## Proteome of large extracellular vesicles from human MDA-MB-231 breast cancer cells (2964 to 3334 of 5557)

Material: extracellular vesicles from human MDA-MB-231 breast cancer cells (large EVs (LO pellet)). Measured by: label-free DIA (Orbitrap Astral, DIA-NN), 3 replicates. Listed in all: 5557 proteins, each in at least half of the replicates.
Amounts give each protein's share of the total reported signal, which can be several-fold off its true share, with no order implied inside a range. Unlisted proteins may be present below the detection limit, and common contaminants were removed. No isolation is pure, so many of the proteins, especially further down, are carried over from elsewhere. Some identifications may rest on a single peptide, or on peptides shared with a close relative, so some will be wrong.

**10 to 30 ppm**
- AAAS (Aladin)  known location: nucleus and nuclear pore complex
- AARS2 (Alanine--tRNA ligase, mitochondrial)  known location: mitochondrion
- ABCC3 (ATP-binding cassette sub-family C member 3)  known location: basolateral cell membrane and basal cell membrane
- ABHD11 (sn-1-specific diacylglycerol lipase ABHD11)  known location: mitochondrion
- ACACA (Acetyl-CoA carboxylase 1)  known location: cytoplasm and cytosol
- ACBD6 (Acyl-CoA-binding domain-containing protein 6)  known location: cytoplasm and nucleus
- ACOX1 (Peroxisomal acyl-coenzyme A oxidase 1)  known location: peroxisome
- ACTA1 (Actin, alpha skeletal muscle)  known location: cytoplasm and cytoskeleton
- ACTL6A (Actin-like protein 6A)  known location: nucleus
- ACTR1B (Beta-centractin)  known location: cytoplasm and cytoskeleton
- ACYP1 (Acylphosphatase-1)
- ADGRL2 (Adhesion G protein-coupled receptor L2)  known location: postsynaptic cell membrane
- ADK (Adenosine kinase)  known location: nucleus and cytoplasm
- AGO2 (Protein argonaute-2)  known location: cytoplasm and p-body
- AGTRAP (Type-1 angiotensin II receptor-associated protein)  known location: endoplasmic reticulum and Golgi
- ALDH4A1 (Delta-1-pyrroline-5-carboxylate dehydrogenase, mitochondrial)  known location: mitochondrion
- ALG1 (Chitobiosyldiphosphodolichol beta-mannosyltransferase)  known location: endoplasmic reticulum
- ALG10 (Dol-P-Glc:Glc(2)Man(9)GlcNAc(2)-PP-Dol alpha-1,2-glucosyltransferase)  known location: endoplasmic reticulum
- ALG11 (GDP-Man:Man(3)GlcNAc(2)-PP-Dol alpha-1,2-mannosyltransferase)  known location: endoplasmic reticulum
- AMDHD2 (N-acetylglucosamine-6-phosphate deacetylase)
- ANGPTL3 (Angiopoietin-related protein 3)  known location: secreted and cell projection
- AOC3 (Amine oxidase [copper-containing] 3)  known location: cell membrane
- AP3M1 (AP-3 complex subunit mu-1)  known location: Golgi and cytoplasmic vesicle membrane
- APPL1 (DCC-interacting protein 13-alpha)  known location: early endosome membrane and nucleus
- ARMC8 (Armadillo repeat-containing protein 8)  known location: nucleus and cytoplasm
- ARSB (Arylsulfatase B)  known location: lysosome and cell surface
- ASCC2 (Activating signal cointegrator 1 complex subunit 2)  known location: nucleus
- ATF6B (Cyclic AMP-dependent transcription factor ATF-6 beta)  known location: endoplasmic reticulum and nucleus
- ATG2A (Autophagy-related protein 2 homolog A)  known location: preautophagosomal structure membrane and lipid droplet
- ATP6V1F (V-type proton ATPase subunit F)  known location: cytoplasmic vesicle and secretory vesicle
- B3GALT6 (Beta-1,3-galactosyltransferase 6)  known location: Golgi
- B4GALT5 (Beta-1,4-galactosyltransferase 5)  known location: Golgi
- BIRC6 (Dual E2 ubiquitin-conjugating enzyme/E3 ubiquitin-protein ligase BIRC6)  known location: Golgi and endosome
- BLOC1S3 (Biogenesis of lysosome-related organelles complex 1 subunit 3)  known location: cytoplasm
- BLVRB (Flavin reductase (NADPH))  known location: cytoplasm
- BOLA3 (BolA-like protein 3)  known location: mitochondrion
- C1orf159 (Uncharacterized protein C1orf159)  known location: membrane
- CALCOCO2 (Calcium-binding and coiled-coil domain-containing protein 2)  known location: cytoplasm and perinuclear region
- CAPN5 (Calpain-5)
- CARD19 (Caspase recruitment domain-containing protein 19)  known location: nucleus and endoplasmic reticulum
- CAVIN2 (Caveolae-associated protein 2)  known location: cytoplasm and cytosol
- CBL (E3 ubiquitin-protein ligase CBL)  known location: cytoplasm and cell membrane
- CCDC43 (Coiled-coil domain-containing protein 43)
- CCDC6 (Coiled-coil domain-containing protein 6)  known location: cytoplasm and cytoskeleton
- CDC16 (Cell division cycle protein 16 homolog)  known location: cytoplasm and cytoskeleton
- CDC27 (Cell division cycle protein 27 homolog)  known location: nucleus and cytoplasm
- CDX1 (Homeobox protein CDX-1)  known location: nucleus
- CEACAM1 (Cell adhesion molecule CEACAM1)  known location: cell membrane and lateral cell membrane
- CEP55 (Centrosomal protein of 55 kDa)  known location: cytoplasm and cytoskeleton
- CERS6 (Ceramide synthase 6)  known location: endoplasmic reticulum
- CGAS (Cyclic GMP-AMP synthase)  known location: nucleus and chromosome
- CHPF2 (Chondroitin sulfate glucuronyltransferase)  known location: Golgi
- CLCN3 (H(+)/Cl(-) exchange transporter 3)  known location: early endosome membrane and late endosome membrane
- CLTCL1 (Clathrin heavy chain 2)  known location: cytoplasmic vesicle membrane and membrane
- CMC1 (COX assembly mitochondrial protein homolog)  known location: mitochondrion
- CNOT1 (CCR4-NOT transcription complex subunit 1)  known location: cytoplasm and p-body
- CNTNAP1 (Contactin-associated protein 1)  known location: membrane and cell junction
- COG3 (Conserved oligomeric Golgi complex subunit 3)  known location: Golgi
- COL1A2 (Collagen alpha-2(I) chain)  known location: secreted and extracellular space
- COQ7 (NADPH-dependent 3-demethoxyubiquinone 3-hydroxylase, mitochondrial)  known location: mitochondrion and nucleus
- COX18 (Cytochrome c oxidase assembly protein COX18, mitochondrial)  known location: mitochondrion
- CRAT (Carnitine O-acetyltransferase)  known location: endoplasmic reticulum and peroxisome
- CRK (Adapter molecule crk)  known location: cytoplasm and cell membrane
- CSF1 (Macrophage colony-stimulating factor 1)  known location: cell membrane and secreted
- CSK (Tyrosine-protein kinase CSK)  known location: cytoplasm and cell membrane
- CTDSPL (CTD small phosphatase-like protein)  known location: nucleus
- CYB5A (Cytochrome b5)  known location: endoplasmic reticulum and microsome membrane
- CYBA (Cytochrome b-245 light chain)  known location: cell membrane
- CYBRD1 (Plasma membrane ascorbate-dependent reductase CYBRD1)  known location: cell membrane and apical cell membrane
- CYP2U1 (Cytochrome P450 2U1)  known location: endoplasmic reticulum and microsome membrane
- DCUN1D1 (DCN1-like protein 1)  known location: nucleus and cytoplasm
- DDX46 (Probable ATP-dependent RNA helicase DDX46)  known location: nucleus and cajal body
- DHRS1 (Dehydrogenase/reductase SDR family member 1)  known location: endoplasmic reticulum
- DNAJB4 (DnaJ homolog subfamily B member 4)  known location: cytoplasm and cell membrane
- DNAJC1 (DnaJ homolog subfamily C member 1)  known location: endoplasmic reticulum and nucleus
- DNAJC16 (DnaJ homolog subfamily C member 16)  known location: endoplasmic reticulum
- DNMT1 (DNA (cytosine-5)-methyltransferase 1)  known location: nucleus
- DOCK7 (Dedicator of cytokinesis protein 7)  known location: cell projection and axon
- DPH5 (Diphthine methyl ester synthase)
- DPP4 (Dipeptidyl peptidase 4)  known location: secreted and cell membrane
- DPY19L3 (Protein C-mannosyl-transferase DPY19L3)  known location: endoplasmic reticulum
- DUSP23 (Dual specificity protein phosphatase 23)  known location: cytoplasm and cytosol
- DUSP3 (Dual specificity protein phosphatase 3)  known location: nucleus and cytoplasm
- DYNLL1 (Dynein light chain 1, cytoplasmic)  known location: cytoplasm and cytoskeleton
- EDEM3 (ER degradation-enhancing alpha-mannosidase-like protein 3)  known location: endoplasmic reticulum
- EEA1 (Early endosome antigen 1)  known location: cytoplasm and early endosome membrane
- EFNB1 (Ephrin-B1)  known location: cell membrane and membrane raft
- EIF2A (Eukaryotic translation initiation factor 2A)
- EIF4G3 (Eukaryotic translation initiation factor 4 gamma 3)
- ELP3 (Elongator complex protein 3)  known location: cytoplasm and nucleus
- EMC9 (ER membrane protein complex subunit 9)  known location: endoplasmic reticulum
- EVI2A (Protein EVI2A)  known location: membrane
- EXOSC6 (Exosome complex component MTR3)  known location: cytoplasm and nucleus
- EXOSC9 (Exosome complex component RRP45)  known location: cytoplasm and nucleus
- EXTL3 (Exostosin-like 3)  known location: endoplasmic reticulum and Golgi
- FAF1 (FAS-associated factor 1)  known location: nucleus
- FAM114A1 (Protein NOXP20)  known location: cytoplasm
- FAM20B (Glycosaminoglycan xylosylkinase)  known location: Golgi
- FASTKD5 (FAST kinase domain-containing protein 5, mitochondrial)  known location: mitochondrion
- FBXW8 (F-box/WD repeat-containing protein 8)  known location: cytoplasm and perinuclear region
- FCGRT (IgG receptor FcRn large subunit p51)  known location: cell membrane and endosome membrane
- FECH (Ferrochelatase, mitochondrial)  known location: mitochondrion
- FHL1 (Four and a half LIM domains protein 1)  known location: cytoplasm and nucleus
- FHL3 (Four and a half LIM domains protein 3)  known location: nucleus and cytoplasm
- FIBP (Acidic fibroblast growth factor intracellular-binding protein)  known location: nucleus and endomembrane system
- FKBP3 (Peptidyl-prolyl cis-trans isomerase FKBP3)  known location: nucleus
- FLAD1 (FAD synthase)  known location: mitochondrion and cytoplasm
- FLVCR2 (Choline/ethanolamine transporter FLVCR2)  known location: cell membrane and mitochondrion
- FNBP4 (Formin-binding protein 4)
- FRMD8 (FERM domain-containing protein 8)  known location: cytoplasm and cytosol
- FTSJ3 (pre-rRNA 2'-O-ribose RNA methyltransferase FTSJ3)  known location: nucleus and nucleolus
- FUBP1 (Far upstream element-binding protein 1)  known location: nucleus
- FUCA1 (Tissue alpha-L-fucosidase)  known location: lysosome
- FXR1 (RNA-binding protein FXR1)  known location: cytoplasm and cytoplasmic ribonucleoprotein granule
- FZD6 (Frizzled-6)  known location: membrane and cell membrane
- GABARAP (Gamma-aminobutyric acid receptor-associated protein)  known location: cytoplasmic vesicle and autophagosome membrane
- GBP1 (Guanylate-binding protein 1)  known location: cytoplasmic vesicle membrane and Golgi
- GDE1 (Glycerophosphodiester phosphodiesterase 1)  known location: cell membrane and cytoplasmic vesicle membrane
- GDF15 (Growth/differentiation factor 15)  known location: secreted
- GDPD1 (Lysophospholipase D GDPD1)  known location: cytoplasm and membrane
- GHDC (GH3 domain-containing protein)  known location: endoplasmic reticulum and nucleus
- GINM1 (Glycoprotein integral membrane protein 1)  known location: membrane
- GJB3 (Gap junction beta-3 protein)  known location: cell membrane and cell junction
- GLTP (Glycolipid transfer protein)  known location: cytoplasm
- GOLM2 (Protein GOLM2)  known location: membrane
- GOLT1B (Vesicle transport protein GOT1B)  known location: Golgi
- GPAT3 (Glycerol-3-phosphate acyltransferase 3)  known location: endoplasmic reticulum
- GPAT4 (Glycerol-3-phosphate acyltransferase 4)  known location: endoplasmic reticulum
- GPATCH11 (G patch domain-containing protein 11)  known location: chromosome and centromere
- GPR68 (G-protein coupled receptor 68)  known location: cell membrane
- GSK3A (Glycogen synthase kinase-3 alpha)
- GSTZ1 (Maleylacetoacetate isomerase)  known location: cytoplasm
- GUCD1 (Protein GUCD1)
- GUSB (Beta-glucuronidase)  known location: lysosome
- GYG1 (Glycogenin-1)  known location: cytoplasm and nucleus
- HARS2 (Histidine--tRNA ligase, mitochondrial)  known location: mitochondrion
- HDDC2 (5'-deoxynucleotidase HDDC2)
- HDHD3 (Haloacid dehalogenase-like hydrolase domain-containing protein 3)
- HEBP2 (Heme-binding protein 2)  known location: cytoplasm and mitochondrion
- HINT1 (Adenosine 5'-monophosphoramidase HINT1)  known location: cytoplasm and nucleus
- HLA-H (Putative HLA class I histocompatibility antigen, alpha chain H)  known location: cell membrane
- HNRNPL (Heterogeneous nuclear ribonucleoprotein L)  known location: nucleus and nucleoplasm
- HPSE (Heparanase)  known location: lysosome and secreted
- HS3ST3B1 (Heparan sulfate glucosamine 3-O-sulfotransferase 3B1)  known location: Golgi
- HSD17B8 ((3R)-3-hydroxyacyl-CoA dehydrogenase)  known location: mitochondrion
- HYCC1 (Hyccin)  known location: cytoplasm and cytosol
- HYI (Putative hydroxypyruvate isomerase)
- ICAM2 (Intercellular adhesion molecule 2)  known location: membrane and cell projection
- IHH (Indian hedgehog protein)  known location: cell membrane and endoplasmic reticulum
- IPO11 (Importin-11)  known location: cytoplasm and nucleus
- IQSEC1 (IQ motif and SEC7 domain-containing protein 1)  known location: cytoplasm and nucleus
- ISYNA1 (Inositol-3-phosphate synthase 1)  known location: cytoplasm
- ITFG1 (T-cell immunomodulatory protein)  known location: secreted and membrane
- ITPR1 (Inositol 1,4,5-trisphosphate-gated calcium channel ITPR1)  known location: endoplasmic reticulum and cytoplasmic vesicle
- KHDRBS1 (KH domain-containing, RNA-binding, signal transduction-associated protein 1)  known location: nucleus and cytoplasm
- KIAA1217 (Sickle tail protein homolog)  known location: cytoplasm and cytoskeleton
- KIF13A (Kinesin-like protein KIF13A)  known location: cytoplasm and cytoskeleton
- KIFBP (KIF-binding protein)  known location: cytoplasm and cytoskeleton
- KRAS (GTPase KRas)  known location: cell membrane and endomembrane system
- KRI1 (Protein KRI1 homolog)
- KYAT1 (Kynurenine--oxoglutarate transaminase 1)  known location: cytoplasm and cytosol
- LAMP2 (Lysosome-associated membrane glycoprotein 2)  known location: lysosome and endosome membrane
- LARP1 (La-related protein 1)  known location: cytoplasm and cytoplasmic granule
- LECT2 (Leukocyte cell-derived chemotaxin-2)  known location: cytoplasm and secreted
- LGALSL (Galectin-related protein)
- LLGL2 (LLGL scribble cell polarity complex component 2)  known location: cytoplasm
- LRIG1 (Leucine-rich repeats and immunoglobulin-like domains protein 1)  known location: cell membrane
- LRRC15 (Leucine-rich repeat-containing protein 15)  known location: cell membrane
- LRRC47 (Leucine-rich repeat-containing protein 47)
- LRRC8D (Volume-regulated anion channel subunit LRRC8D)  known location: cell membrane and endoplasmic reticulum
- LRRFIP2 (Leucine-rich repeat flightless-interacting protein 2)
- MAMDC2 (MAM domain-containing protein 2)  known location: secreted and extracellular space
- MAN1A1 (Mannosyl-oligosaccharide 1,2-alpha-mannosidase IA)  known location: Golgi
- MAN2B1 (Lysosomal alpha-mannosidase)  known location: lysosome
- MAP2K3 (Dual specificity mitogen-activated protein kinase kinase 3)
- MAP3K20 (Mitogen-activated protein kinase kinase kinase 20)  known location: cytoplasm and nucleus
- MARK2 (Serine/threonine-protein kinase MARK2)  known location: cell membrane and cytoplasm
- MASP1 (Mannan-binding lectin serine protease 1)  known location: secreted
- MCOLN1 (Mucolipin-1)  known location: late endosome membrane and lysosome
- MDP1 (Magnesium-dependent phosphatase 1)
- MECR (Enoyl-[acyl-carrier-protein] reductase, mitochondrial)  known location: mitochondrion and cytoplasm
- MEST (Mesoderm-specific transcript homolog protein)  known location: endoplasmic reticulum
- METTL16 (RNA N(6)-adenosine-methyltransferase METTL16)  known location: nucleus and cytoplasm
- MFN2 (Mitofusin-2)  known location: mitochondrion
- MICB (MHC class I polypeptide-related sequence B)  known location: cell membrane
- MMGT1 (ER membrane protein complex subunit 5)  known location: endoplasmic reticulum and Golgi
- MMS19 (MMS19 nucleotide excision repair protein homolog)  known location: nucleus and cytoplasm
- MOSPD2 (Motile sperm domain-containing protein 2)  known location: endoplasmic reticulum
- MRPL46 (Large ribosomal subunit protein mL46)  known location: mitochondrion
- MRPL48 (Large ribosomal subunit protein mL48)  known location: mitochondrion
- MRPL49 (Large ribosomal subunit protein mL49)  known location: mitochondrion
- MRPS11 (Small ribosomal subunit protein uS11m)  known location: mitochondrion
- MRPS12 (Small ribosomal subunit protein uS12m)  known location: mitochondrion
- MRPS18B (Small ribosomal subunit protein mS40)  known location: mitochondrion
- MRPS31 (Small ribosomal subunit protein mS31)  known location: mitochondrion
- MRTO4 (mRNA turnover protein 4 homolog)  known location: nucleus and nucleolus
- MTA2 (Metastasis-associated protein MTA2)  known location: nucleus
- MYBBP1A (Myb-binding protein 1A)  known location: cytoplasm and nucleus
- MYO5C (Unconventional myosin-Vc)
- MYO9B (Unconventional myosin-IXb)  known location: cytoplasm and cell cortex
- NAA25 (N-alpha-acetyltransferase 25, NatB auxiliary subunit)  known location: cytoplasm
- NAA50 (N-alpha-acetyltransferase 50)  known location: cytoplasm and nucleus
- NADK2 (NAD kinase 2, mitochondrial)  known location: mitochondrion
- NAT10 (RNA cytidine acetyltransferase)  known location: nucleus and nucleolus
- NCAM2 (Neural cell adhesion molecule 2)  known location: cell membrane
- NDUFAF4 (NADH dehydrogenase [ubiquinone] 1 alpha subcomplex assembly factor 4)  known location: mitochondrion and membrane
- NELFCD (Negative elongation factor C/D)  known location: nucleus
- NEO1 (Neogenin)  known location: cell membrane
- NLRX1 (NLR family member X1)  known location: mitochondrion
- NMES1 (Normal mucosa of esophagus-specific gene 1 protein)  known location: nucleus
- NNMT (Nicotinamide N-methyltransferase)  known location: cytoplasm
- NOG (Noggin)  known location: secreted
- NONO (Non-POU domain-containing octamer-binding protein)  known location: nucleus and nucleolus
- NOP2 (28S rRNA (cytosine(4447)-C(5))-methyltransferase)  known location: nucleus and nucleolus
- NOP56 (Nucleolar protein 56)  known location: nucleus and nucleolus
- NOP58 (Nucleolar protein 58)  known location: nucleus and nucleolus
- NT5C (5'(3')-deoxyribonucleotidase, cytosolic type)  known location: cytoplasm
- NUDT16 (U8 snoRNA-decapping enzyme)  known location: nucleus and nucleoplasm
- NUP107 (Nuclear pore complex protein Nup107)  known location: nucleus and nuclear pore complex
- NUP188 (Nucleoporin NUP188)  known location: nucleus and nuclear pore complex
- OBSL1 (Obscurin-like protein 1)  known location: cytoplasm and cytoskeleton
- ODR4 (Protein odr-4 homolog)  known location: membrane
- OGA (Protein O-GlcNAcase)  known location: nucleus and cytoplasm
- OSBPL3 (Oxysterol-binding protein-related protein 3)  known location: endoplasmic reticulum and cytoplasm
- PALLD (Palladin)  known location: cytoplasm and cytoskeleton
- PAM (Peptidyl-glycine alpha-amidating monooxygenase)  known location: cytoplasmic vesicle and secretory vesicle membrane
- PARP14 (Protein mono-ADP-ribosyltransferase PARP14)  known location: nucleus and cytoplasm
- PAWR (PRKC apoptosis WT1 regulator protein)  known location: cytoplasm and nucleus
- PCDHGB1 (Protocadherin gamma-B1)  known location: cell membrane
- PCYT2 (Ethanolamine-phosphate cytidylyltransferase)
- PDF (Peptide deformylase, mitochondrial)  known location: mitochondrion
- PFKL (ATP-dependent 6-phosphofructokinase, liver type)  known location: cytoplasm
- PGAP1 (GPI inositol-deacylase)  known location: endoplasmic reticulum
- PHKB (Phosphorylase b kinase regulatory subunit beta)  known location: cell membrane
- PHLDA2 (Pleckstrin homology-like domain family A member 2)  known location: cytoplasm and membrane
- PI4K2B (Phosphatidylinositol 4-kinase type 2-beta)  known location: cytoplasm and cytosol
- PIGN (GPI ethanolamine phosphate transferase 1)  known location: endoplasmic reticulum
- PIGW (Glucosaminyl-phosphatidylinositol-acyltransferase PIGW)  known location: endoplasmic reticulum
- PIN4 (Peptidyl-prolyl cis-trans isomerase NIMA-interacting 4)  known location: nucleus and nucleolus
- PLA2G15 (Lysosomal phospholipase A and acyltransferase)  known location: lysosome and secreted
- PLAAT2 (Phospholipase A and acyltransferase 2)  known location: cytoplasm and membrane
- PLGRKT (Plasminogen receptor (KT))  known location: cell membrane
- PLS1 (Plastin-1)  known location: cytoplasm and cell projection
- POGLUT2 (Protein O-glucosyltransferase 2)  known location: endoplasmic reticulum
- POLE (DNA polymerase epsilon catalytic subunit A)  known location: nucleus
- POLR1D (DNA-directed RNA polymerases I and III subunit RPAC2)  known location: nucleus and nucleolus
- POLR2B (DNA-directed RNA polymerase II subunit RPB2)  known location: nucleus
- POMGNT1 (Protein O-linked-mannose beta-1,2-N-acetylglucosaminyltransferase 1)  known location: Golgi
- POMK (Protein O-mannose kinase)  known location: endoplasmic reticulum
- POMT2 (Protein O-mannosyl-transferase 2)  known location: endoplasmic reticulum
- POTEI (POTE ankyrin domain family member I)
- PPCS (Phosphopantothenate--cysteine ligase)
- PPID (Peptidyl-prolyl cis-trans isomerase D)  known location: cytoplasm and nucleus
- PPM1F (Protein phosphatase 1F)
- PPP1R18 (Phostensin)  known location: cytoplasm and cytoskeleton
- PPP4R1 (Serine/threonine-protein phosphatase 4 regulatory subunit 1)
- PRCP (Lysosomal Pro-X carboxypeptidase)  known location: lysosome
- PREPL (Prolyl endopeptidase-like)  known location: cytoplasm and cytosol
- PRG4 (Proteoglycan 4)  known location: secreted
- PRKACB (cAMP-dependent protein kinase catalytic subunit beta)  known location: cytoplasm and cell membrane
- PSMG2 (Proteasome assembly chaperone 2)  known location: nucleus
- PUM3 (Pumilio homolog 3)  known location: nucleus and nucleolus
- PYCARD (Apoptosis-associated speck-like protein containing a CARD)  known location: cytoplasm and inflammasome
- RAB1A (Ras-related protein Rab-1A)  known location: Golgi and endoplasmic reticulum
- RAB29 (Ras-related protein Rab-7L1)  known location: cell membrane and cytoplasm
- RAB43 (Ras-related protein Rab-43)  known location: cytoplasmic vesicle and phagosome
- RAB4A (Ras-related protein Rab-4A)  known location: membrane and cytoplasm
- RAP1GDS1 (Rap1 GTPase-GDP dissociation stimulator 1)  known location: cytoplasm and cytosol
- RARS2 (Probable arginine--tRNA ligase, mitochondrial)  known location: mitochondrion
- RASA3 (Ras GTPase-activating protein 3)  known location: cell membrane
- RBFA (Putative ribosome-binding factor A, mitochondrial)  known location: mitochondrion
- RELL1 (RELT-like protein 1)  known location: cell membrane
- RGN (Regucalcin)  known location: cytoplasm
- RGS19 (Regulator of G-protein signaling 19)  known location: membrane
- RHOT2 (Mitochondrial Rho GTPase 2)  known location: mitochondrion
- ROCK1 (Rho-associated protein kinase 1)  known location: cytoplasm and cytoskeleton
- RPL19 (Large ribosomal subunit protein eL19)  known location: cytoplasm
- RPL37A (Large ribosomal subunit protein eL43)  known location: cytoplasm
- RPS6KA4 (Ribosomal protein S6 kinase alpha-4)  known location: nucleus
- RRP9 (U3 small nucleolar RNA-interacting protein 2)  known location: nucleus and nucleolus
- S100A14 (Protein S100-A14)  known location: cytoplasm
- SACS (Sacsin)  known location: cytoplasm
- SARS2 (Serine--tRNA ligase, mitochondrial)  known location: mitochondrion
- SCAMP1 (Secretory carrier-associated membrane protein 1)  known location: Golgi and recycling endosome membrane
- SCD (Stearoyl-CoA desaturase)  known location: endoplasmic reticulum
- SCFD1 (Sec1 family domain-containing protein 1)  known location: cytoplasm and endoplasmic reticulum
- SCG2 (Secretogranin-2)  known location: secreted
- SCO1 (Protein SCO1 homolog, mitochondrial)  known location: mitochondrion
- SCYL1 (N-terminal kinase-like protein)  known location: cytoplasm and cytoskeleton
- SEC24A (Protein transport protein Sec24A)  known location: cytoplasmic vesicle and copii-coated vesicle membrane
- SEC24B (Protein transport protein Sec24B)  known location: cytoplasmic vesicle and copii-coated vesicle membrane
- SEC24D (Protein transport protein Sec24D)  known location: cytoplasmic vesicle and copii-coated vesicle membrane
- SELENOF (Selenoprotein F)  known location: endoplasmic reticulum
- SELENOI (Ethanolaminephosphotransferase 1)  known location: endoplasmic reticulum
- SEMA4C (Semaphorin-4C)  known location: postsynaptic density membrane and cytoplasmic vesicle
- SERPINB8 (Serpin B8)  known location: cytoplasm
- SETD3 (Actin-histidine N-methyltransferase)  known location: cytoplasm and nucleus
- SF3A1 (Splicing factor 3A subunit 1)  known location: nucleus
- SFXN4 (Sideroflexin-4)  known location: mitochondrion
- SGCE (Epsilon-sarcoglycan)  known location: cell membrane and sarcolemma
- SGSH (N-sulphoglucosamine sulphohydrolase)  known location: lysosome
- SHMT1 (Serine hydroxymethyltransferase, cytosolic)  known location: cytoplasm
- SLC11A2 (Natural resistance-associated macrophage protein 2)  known location: early endosome membrane and apical cell membrane
- SLC19A2 (Thiamine transporter 1)  known location: cell membrane
- SLC25A29 (Mitochondrial basic amino acids transporter)  known location: mitochondrion
- SLC25A30 (Kidney mitochondrial carrier protein 1)  known location: mitochondrion
- SLC26A6 (Solute carrier family 26 member 6)  known location: cell membrane and apical cell membrane
- SLC27A1 (Long-chain fatty acid transport protein 1)  known location: cell membrane and endomembrane system
- SLC35A3 (UDP-N-acetylglucosamine transporter)  known location: Golgi
- SLC67A1 (Solute carrier family 67 member A1)  known location: apical cell membrane
- SLC9A8 (Sodium/hydrogen exchanger 8)  known location: Golgi and endosome
- SMAD3 (Mothers against decapentaplegic homolog 3)  known location: cytoplasm and nucleus
- SMIM20 (Small integral membrane protein 20)  known location: mitochondrion and secreted
- SMPDL3B (Acid sphingomyelinase-like phosphodiesterase 3b)  known location: secreted and cell membrane
- SNX6 (Sorting nexin-6)  known location: early endosome and early endosome membrane
- SPECC1L (Cytospin-A)  known location: cytoplasm and cytoskeleton
- SPRED1 (Sprouty-related, EVH1 domain-containing protein 1)  known location: cell membrane and membrane
- ST3GAL2 (CMP-N-acetylneuraminate-beta-galactosamide-alpha-2,3-sialyltransferase 2)  known location: Golgi and secreted
- STK26 (Serine/threonine-protein kinase 26)  known location: cytoplasm and Golgi
- STRN3 (Striatin-3)  known location: cytoplasm and membrane
- STX18 (Syntaxin-18)  known location: endoplasmic reticulum and Golgi
- SUGT1 (Protein SGT1 homolog)  known location: cytoplasm and nucleus
- SYAP1 (Synapse-associated protein 1)  known location: cytoplasm and perinuclear region
- SYNE2 (Nesprin-2)  known location: nucleus and sarcoplasmic reticulum membrane
- TAB1 (TGF-beta-activated kinase 1 and MAP3K7-binding protein 1)  known location: cytoplasm and cytosol
- TAF15 (TATA-binding protein-associated factor 2N)  known location: nucleus and cytoplasm
- TATDN1 (Deoxyribonuclease TATDN1)  known location: nucleus
- TAX1BP1 (Tax1-binding protein 1)  known location: cytoplasm and mitochondrion
- TBC1D4 (TBC1 domain family member 4)  known location: cytoplasm
- TBL3 (Transducin beta-like protein 3)  known location: nucleus and nucleolus
- THUMPD1 (THUMP domain-containing protein 1)
- TIMM17B (Mitochondrial import inner membrane translocase subunit Tim17-B)  known location: mitochondrion
- TIMM8B (Mitochondrial import inner membrane translocase subunit Tim8 B)  known location: mitochondrion
- TLR6 (Toll-like receptor 6)  known location: cell membrane and cytoplasmic vesicle
- TM7SF3 (Transmembrane 7 superfamily member 3)  known location: cell membrane
- TMC6 (Transmembrane channel-like protein 6)  known location: endoplasmic reticulum and Golgi
- TMEM164 (Transmembrane protein 164)  known location: membrane
- TMEM230 (Transmembrane protein 230)  known location: membrane and Golgi
- TMEM259 (Membralin)  known location: endoplasmic reticulum
- TMEM54 (Transmembrane protein 54)  known location: membrane
- TMPPE (Transmembrane protein with metallophosphoesterase domain)  known location: membrane
- TMT1A (Thiol S-methyltransferase TMT1A)  known location: lipid droplet and endoplasmic reticulum
- TNNC1 (Troponin C, slow skeletal and cardiac muscles)
- TOMM20 (Mitochondrial import receptor subunit TOM20 homolog)  known location: mitochondrion
- TPM2 (Tropomyosin beta chain)  known location: cytoplasm and cytoskeleton
- TRAPPC3 (Trafficking protein particle complex subunit 3)  known location: Golgi and endoplasmic reticulum
- TRMT10C (tRNA methyltransferase 10 homolog C)  known location: mitochondrion
- TRNT1 (CCA tRNA nucleotidyltransferase 1, mitochondrial)  known location: mitochondrion and cytoplasm
- TTC17 (Tetratricopeptide repeat protein 17)  known location: cytoplasm and cell membrane
- TUBA3E (Tubulin alpha-3E chain)  known location: cytoplasm and cytoskeleton
- TUBGCP2 (Gamma-tubulin complex component 2)  known location: cytoplasm and cytoskeleton
- TUBGCP4 (Gamma-tubulin complex component 4)  known location: cytoplasm and cytoskeleton
- TXNIP (Thioredoxin-interacting protein)  known location: cytoplasm and nucleus
- UAP1L1 (UDP-N-acetylhexosamine pyrophosphorylase-like protein 1)
- UBA3 (NEDD8-activating enzyme E1 catalytic subunit)
- UBE2C (Ubiquitin-conjugating enzyme E2 C)
- UBL3 (Ubiquitin-like protein 3)  known location: cell membrane
- UFSP2 (Ufm1-specific protease 2)  known location: endoplasmic reticulum and cytoplasm
- USP5 (Ubiquitin carboxyl-terminal hydrolase 5)  known location: cytoplasm and stress granule
- VASP (Vasodilator-stimulated phosphoprotein)  known location: cytoplasm and cytoskeleton
- VPS4B (Vacuolar protein sorting-associated protein 4B)  known location: late endosome membrane
- WDFY3 (WD repeat and FYVE domain-containing protein 3)  known location: nucleus and cytoplasm
- WNK1 (Serine/threonine-protein kinase WNK1)  known location: cytoplasm and nucleus
- WTAP (Pre-mRNA-splicing regulator WTAP)  known location: nucleus and nucleoplasm
- XPR1 (Solute carrier family 53 member 1)  known location: cell membrane
- XRN2 (5'-3' exoribonuclease 2)  known location: nucleus and nucleolus
- ZC3H15 (Zinc finger CCCH domain-containing protein 15)  known location: cytoplasm and nucleus
- ZFPL1 (Zinc finger protein-like 1)  known location: Golgi
- ZG16B (Pancreatic adenocarcinoma up-regulated factor)  known location: secreted and cytoplasm
- ZNF622 (Cytoplasmic 60S subunit biogenesis factor ZNF622)  known location: cytoplasm and nucleus
- ZW10 (Centromere/kinetochore protein zw10 homolog)  known location: cytoplasm and endoplasmic reticulum